# Protein content of frozen extracellular vesicle preparations from bovine milk (rows 1–247 of 494)

Extracellular vesicles were isolated from cow's milk. Milk was first subjected to mild acid precipitation to reduce casein micelles, and the vesicles were then concentrated by tangential flow filtration. The preparations were stored at −80 °C and profiled by label-free LC-MS/MS. Filtration-based isolation enriches vesicles but cannot fully remove casein, other soluble milk proteins or milk fat globule membrane material.

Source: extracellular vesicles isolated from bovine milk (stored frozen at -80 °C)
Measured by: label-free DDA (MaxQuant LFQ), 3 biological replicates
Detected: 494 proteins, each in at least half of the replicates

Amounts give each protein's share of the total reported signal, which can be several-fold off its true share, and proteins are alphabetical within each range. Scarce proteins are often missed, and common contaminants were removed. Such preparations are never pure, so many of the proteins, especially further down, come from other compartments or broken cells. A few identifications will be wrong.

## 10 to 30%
gene,name,usual_location
CSN3,Kappa-casein,secreted
LALBA,Alpha-lactalbumin,secreted
LGB,Beta-lactoglobulin,secreted

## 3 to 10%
gene,name,usual_location
CD36,Platelet glycoprotein 4,cell membrane and membrane raft
GLYCAM1,Glycosylation-dependent cell adhesion molecule 1,membrane
LOC100297192,Ig-like domain-containing protein,

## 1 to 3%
gene_or_accession,name,usual_location
A0A3Q1N3I9,Ig-like domain-containing protein,
ALB,Albumin,secreted
AZGP1,Zinc-alpha-2-glycoprotein,secreted
BTN1A1,Butyrophilin subfamily 1 member A1,membrane
CSN1S1,Alpha-S1-casein,secreted
CSN1S2,Alpha-S2-casein,secreted
CSN2,Beta-casein,secreted
F1MZ96,Ig-like domain-containing protein,
FABP3,"Fatty acid-binding protein, heart",cytoplasm and mitochondrion
LTF,Lactotransferrin,secreted and cytoplasmic granule
SLC34A2,Sodium-dependent phosphate transport protein 2B,apical cell membrane

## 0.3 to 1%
gene_or_accession,protein_name,usual_location
A0A3Q1LWV8,Ig-like domain-containing protein,
ABCG2,Broad substrate specificity ATP-binding cassette transporter ABCG2,cell membrane and apical cell membrane
AHSG,Alpha-2-HS-glycoprotein,secreted
ANG1,Angiogenin-1,secreted and nucleus
B2M,Beta-2-microglobulin,secreted
CRISP3,Cysteine-rich secretory protein 2,
FGFBP1,Fibroblast growth factor-binding protein 1,secreted and extracellular space
FOLR3,Folate receptor 3,
G3MXG6,Ig-like domain-containing protein,
G5E5V1,Ig-like domain-containing protein,
GGT1,Glutathione hydrolase,
GP2,Glycoprotein 2,
MFGE8,Lactadherin,membrane and secreted
MUC1,Mucin-1,apical cell membrane and cell membrane
MUC15,Mucin-15,cell membrane and secreted
NPC2,NPC intracellular cholesterol transporter 2,secreted and endoplasmic reticulum
ORM1,Alpha-1-acid glycoprotein,secreted
PIGR,Polymeric immunoglobulin receptor,cell membrane and secreted
PTPRK,protein-tyrosine-phosphatase,
RNASE1,Ribonuclease pancreatic,secreted
SERPINA3-1,Serpin A3-1,cytoplasmic vesicle and secretory vesicle
TF,Serotransferrin,
TTR,Transthyretin,secreted
UBA52/RPS27A/UBB/…,Ubiquitin-ribosomal protein eL40 fusion protein,cytoplasm and nucleus
XDH,Xanthine dehydrogenase/oxidase,cytoplasm and peroxisome

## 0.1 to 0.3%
gene_name,name,usual_location
A0A3Q1MGZ6,Serpin domain-containing protein,
A0A3Q1MIT3,Ig-like domain-containing protein,
A1BG,Alpha-1B-glycoprotein,secreted
ACTG1,"Actin, cytoplasmic 2",cytoplasm and cytoskeleton
ANXA5,Annexin,
APOH,Beta-2-glycoprotein 1,secreted
CD46,Membrane cofactor protein,cytoplasmic vesicle and secretory vesicle
CD59,CD59 glycoprotein,
CD5L,CD5 molecule like,
EEF1A1/EEF1A2,Elongation factor 1-alpha 1,cytoplasm and nucleus
ENPP3,Ectonucleotide pyrophosphatase/phosphodiesterase family member 3,cell membrane and apical cell membrane
EZR,Ezrin,apical cell membrane and cell projection
FASN,Fatty acid synthase,
GRN,Granulin,
HSPA8,Heat shock cognate 71 kDa protein,cytoplasm and melanosome
IDH1,Isocitrate dehydrogenase [NADP] cytoplasmic,cytoplasm and cytosol
KNG1,Kininogen-1,secreted and extracellular space
KNG2,Kininogen-2,secreted and extracellular space
MUC16,SEA domain-containing protein,
PLIN2,Perilipin,
PPIA,Peptidyl-prolyl cis-trans isomerase A,cytoplasm and secreted
PSAP,Prosaposin,
PTGDS,Prostaglandin-H2 D-isomerase,rough endoplasmic reticulum and nucleus
RAB18,Ras-related protein Rab-18,endoplasmic reticulum and Golgi
RAB1A,Ras-related protein Rab-1A,
RNASE4,Ribonuclease 4,secreted
SERPINA1,Alpha-1-antiproteinase,secreted
SOD1,Superoxide dismutase [Cu-Zn],cytoplasm and nucleus
SPP1,Osteopontin,secreted
YWHAZ,14-3-3 protein zeta/delta,cytoplasm and melanosome

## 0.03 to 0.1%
symbol,name,usual_location
A0A3Q1LPG0,Ig-like domain-containing protein,
A0AAA9SDU2,Ig-like domain-containing protein,
ACTC1/ACTA1/ACTG2/…,"Actin, alpha cardiac muscle 1",cytoplasm and cytoskeleton
ANXA4,Annexin A4,zymogen granule membrane
CATHL1,Cathelicidin-1,secreted
CATHL2,Cathelicidin-2,secreted
CD14,Monocyte differentiation antigen CD14,cell membrane and secreted
CD9,CD9 antigen,cell membrane and membrane
CDC42,Cell division control protein 42 homolog,cell membrane and midbody
CFI,Complement factor I,
CIB1,Calcium and integrin-binding protein 1,membrane and cell membrane
CLEC3B,Tetranectin,secreted
CLU,Clusterin,secreted and nucleus
CST3,Cystatin-C,secreted
CYB5R3,NADH-cytochrome b5 reductase 3,endoplasmic reticulum and mitochondrion
ECHDC1,Ethylmalonyl-CoA decarboxylase,cytoplasm and cytosol
FKBP1A,Peptidyl-prolyl cis-trans isomerase FKBP1A,cytoplasm and cytosol
FOLR1,Folate receptor alpha,cell membrane and apical cell membrane
G5E513,Ig-like domain-containing protein,
GC,Vitamin D-binding protein,secreted
GDI2,Rab GDP dissociation inhibitor beta,cytoplasm and membrane
GNAO1,Guanine nucleotide-binding protein G(o) subunit alpha,cell membrane and membrane
GNB1,Guanine nucleotide-binding protein G(I)/G(S)/G(T) subunit beta-1,
GNB2,Guanine nucleotide-binding protein G(I)/G(S)/G(T) subunit beta-2,cytoplasm and perinuclear region
GPD1,"Glycerol-3-phosphate dehydrogenase [NAD(+)], cytoplasmic",cytoplasm
GPRC5B,G protein-coupled receptor class C group 5 member B,
HPX,Hemopexin,secreted
KRAS,"KRAS proto-onco, GTPase",
LCN2,Lipocalin 2,
LDHB,L-lactate dehydrogenase B chain,cytoplasm and mitochondrion
LOC104968484,Ig-like domain-containing protein,
LOC524810,Ig-like domain-containing protein,
LPO,Lactoperoxidase,secreted and cytoplasm
MIF,Macrophage migration inhibitory factor,secreted and cytoplasm
NME2,Nucleoside diphosphate kinase B,cytoplasm and cell projection
NT5E,5'-nucleotidase,cell membrane
NUCB1,Nucleobindin-1,Golgi and cytoplasm
NUCB2,Nucleobindin 2,
P50448,Factor XIIa inhibitor,secreted
PARK7,Parkinson disease protein 7 homolog,cell membrane and cytoplasm
PDXK,Pyridoxal kinase,cytoplasm and cytosol
PEBP1,Phosphatidylethanolamine-binding protein 1,cytoplasm
RAB11B/RAB11A,Ras-related protein Rab-11B,recycling endosome membrane and cytoplasmic vesicle
RAB5C,Ras-related protein Rab-5C,cell membrane and early endosome membrane
RAB7A,Ras-related protein Rab-7a,cytoplasmic vesicle and phagosome membrane
RAB8A,Ras-related protein Rab-8A,cell membrane and Golgi
RAC1,Ras-related C3 botulinum toxin substrate 1,cell membrane and melanosome
RAP1B,Ras-related protein Rap-1b,cell membrane and cytoplasm
RHOA,Transforming protein RhoA,cell membrane and cytoplasm
RHOC,Rho-related GTP-binding protein RhoC,cell membrane and cleavage furrow
SCGB1D,Secretoglobin family 1D member,secreted
SDCBP,Syndecan binding protein,
SERPINA3-3,Endopin 1b,
SERPINA3-4,Serpin A3-4,cytoplasmic vesicle and secretory vesicle
SERPINA3-5,Serpin A3-5,cytoplasmic vesicle and secretory vesicle
SERPINA3-7,Serpin A3-7,cytoplasmic vesicle and secretory vesicle
SFN,14-3-3 protein sigma,cytoplasm and nucleus
SLC28A3,Sodium/nucleoside cotransporter,
SLC39A8,Solute carrier family 39 member 8,
STOM,STOM protein,
VAT1,Vesicle amine transport 1,

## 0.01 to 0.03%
gene,protein,usual_location
A0A3Q1LJT1,Ig-like domain-containing protein,
ABHD14B,Putative protein-lysine deacylase ABHD14B,cytoplasm and nucleus
ACO1,Cytoplasmic aconitate hydratase,cytoplasm and cytosol
AKR1A1,Aldo-keto reductase family 1 member A1,cytoplasm and cytosol
ALDH1A1,Aldehyde dehydrogenase 1A1,cytoplasm and cytosol
ALDOA,Fructose-bisphosphate aldolase,
ALPL,"Alkaline phosphatase, tissue-nonspecific isozyme",cell membrane and extracellular vesicle membrane
AMBP,Protein AMBP,secreted and endoplasmic reticulum
ANG2,Angiogenin-2,cytoplasmic vesicle and secretory vesicle lumen
ANXA2,Annexin A2,secreted and extracellular space
APOA1,Apolipoprotein A-I,secreted
APOB,Apolipoprotein B,
ARF3/ARF1/ARF2,ADP-ribosylation factor 3,Golgi and cytoplasm
ARHGDIA,Rho GDP-dissociation inhibitor 1,cytoplasm
ATOX1,Copper transport protein ATOX1,
ATP13A4,Cation-transporting ATPase,
BSG,Basigin,
BSPRY,B-box and SPRY domain containing,
C4BPA,C4b-binding protein alpha chain,secreted
CD44,CD44 antigen,cell membrane and cell projection
CD82,Tetraspanin,
CDH1,Cadherin-1,cell junction and adherens junction
CFL1,Cofilin-1,nucleus and cytoplasm
CLIC4,Chloride intracellular channel protein 4,cytoplasm and cytoskeleton
CNDP2,Cytosolic non-specific dipeptidase,cytoplasm
CNTFR,Ciliary neurotrophic factor receptor subunit alpha,
COLEC12,Collectin-12,membrane
CP,ferroxidase,
CREG1,Cellular repressor of E1A stimulateds 1,
CRISPLD2,Cysteine-rich secretory protein LCCL domain-containing 2,secreted
CSTB,Stefin-C,cytoplasm
CTSZ,Cathepsin Z,lysosome
CUTA,Protein CutA,
DAG1,Dystroglycan 1,secreted and extracellular space
ECM1,Extracellular matrix protein 1,
EEF2,Elongation factor 2,cytoplasm and nucleus
ENG,Endoglin,
ENO1,Alpha-enolase,cytoplasm and cell membrane
EPDR1,Mammalian ependymin-related protein 1,lysosome and secreted
F2,Prothrombin,secreted and extracellular space
F6RJ01,Trans-golgi network protein 2,
FCGR2,Low affinity immunoglobulin gamma Fc region receptor II,cell membrane
FGA,Fibrinogen alpha chain,secreted
G3N0S9,Sushi domain-containing protein,
GALM,Galactose mutarotase,cytoplasm
GAPDH,Glyceraldehyde-3-phosphate dehydrogenase,cytoplasm and cytosol
GCHFR,GTP cyclohydrolase 1 feedback regulatory protein,nucleus and cytoplasm
GDI1,Rab GDP dissociation inhibitor alpha,cytoplasm and Golgi
GIPC2,PDZ domain-containing protein GIPC2,cytoplasm
GNG12,Guanine nucleotide-binding protein G(I)/G(S)/G(O) subunit gamma-12,cell membrane
GOLM1,Golgi membrane protein 1,
GPRC5C,G-protein coupled receptor family C group 5 member C,cell membrane
GSTM3,Glutathione S-transferase,
H1-2/H1-3/H1-1,Histone H1.2,nucleus and chromosome
HINT1,Adenosine 5'-monophosphoramidase HINT1,cytoplasm and nucleus
HSP90AA1,Heat shock protein HSP 90-alpha,nucleus and cytoplasm
HSP90AB1,Heat shock protein HSP 90-beta,cytoplasm and melanosome
HSPB1,Heat shock protein beta-1,cytoplasm and nucleus
IGSF5,Immunoglobulin superfamily member 5,
IST1,IST1 homolog,cytoplasmic vesicle and cytoplasm
JCHAIN,Joining chain of multimeric IgA and IgM,
LOC511240,Protein HP-25 homolog 1,secreted
MARCKS,Myristoylated alanine-rich C-kinase substrate,cell membrane and cytoplasm
MDH1,"Malate dehydrogenase, cytoplasmic",cytoplasm and cytosol
MGC137211,Protein HP-25 homolog 2,secreted
MGC151921,Odorant-binding protein-like,
MSN,Moesin,cell membrane and cytoplasm
NECTIN2,Nectin cell adhesion molecule 2,
NHERF1,Na(+)/H(+) exchange regulatory cofactor NHE-RF1,cytoplasm and apical cell membrane
PAEP,Progestagen-associated endometrial protein,
PGAM1,Phosphoglycerate mutase 1,
PGD,"6-phosphogluconate dehydrogenase, decarboxylating",
PGK1,Phosphoglycerate kinase 1,cytoplasm and cytosol
PKM,Pyruvate kinase,
PLG,Plasminogen,secreted
PLIN3,Perilipin,
PNP,Purine nucleoside phosphorylase,cytoplasm
PODXL,Podocalyxin,
PPA1,Inorganic pyrophosphatase,cytoplasm
PRDX1,Peroxiredoxin-1,cytoplasm
PRKG2,cGMP-dependent protein kinase,
PTTG1IP,PTTG1 interacting protein,
Q2KIT0,Protein HP-20 homolog,secreted
RAB10,Ras-related protein Rab-10,
RAB2A,Ras-related protein Rab-2A,
RAB35,"RAB35, member RAS onco family",
RALA,RAS like proto-onco A,
S100A8,Protein S100-A8,secreted and cytoplasm
S100A9,Protein S100-A9,secreted and cytoplasm
SDF4,45 kDa calcium-binding protein,Golgi
SELENBP1,Methanethiol oxidase,nucleus and cytoplasm
SERPINA3-8,Serpin A3-8,cytoplasmic vesicle and secretory vesicle
SERPINA5,Plasma serine protease inhibitor,secreted and extracellular space
SERPINC1,Antithrombin-III,secreted and extracellular space
SERPINF2,Alpha-2-antiplasmin,secreted
SIRPA,Tyrosine-protein phosphatase non-receptor type substrate 1,membrane
SLC15A2,Solute carrier family 15 member 2,
SLC29A1,Solute carrier family 29 member 1,
SLC38A10,Solute carrier family 38 member 10,
SLC5A1,Sodium/glucose cotransporter 1,
SLC7A4,Solute carrier family 7 member 4,
STXBP2,Syntaxin-binding protein 2,
TKT,Transketolase,
TLN1,Talin 1,
TLR2,Toll-like receptor 2,membrane and cytoplasmic vesicle
TMEM263,Transmembrane protein 263,membrane
TNFRSF21,TNF receptor superfamily member 21,
TXN,Thioredoxin,nucleus and cytoplasm
UGP2,UTP--glucose-1-phosphate uridylyltransferase,cytoplasm
WARS1,"Tryptophan--tRNA ligase, cytoplasmic",cytoplasm
YKT6,Synaptobrevin homolog YKT6,cytoplasm and cytosol
YWHAB,14-3-3 protein beta/alpha,cytoplasm and melanosome
YWHAE,14-3-3 protein epsilon,nucleus and cytoplasm
YWHAQ,14-3-3 protein theta,cytoplasm

The most abundant proteins are the major whey proteins and caseins (beta-lactoglobulin, kappa-casein, alpha-lactalbumin), which reflects co-isolated soluble milk protein and not vesicle cargo alone. Milk fat globule membrane proteins such as butyrophilin, xanthine oxidase, CD36, lactadherin and GLYCAM1 also rank high. The vesicle tetraspanin CD9 and other membrane proteins such as CD47 and SNAP23 are detected, but at much lower levels.